Mus musculus Piwil4, Piwi-like protein 4 [Q8CGT6]

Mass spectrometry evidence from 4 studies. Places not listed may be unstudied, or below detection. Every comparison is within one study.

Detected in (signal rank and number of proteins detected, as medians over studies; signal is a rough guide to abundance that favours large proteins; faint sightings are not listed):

- mammary tumor cells  no. 1600 of 2700 (1 study)
- testis  no. 5900 of 9600 (2 studies, 5600 to 6200)

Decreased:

- zygotene vs leptotene spermatocytes [sorted male germ cells from mouse testis]: quantified only in Leptotene (n=3)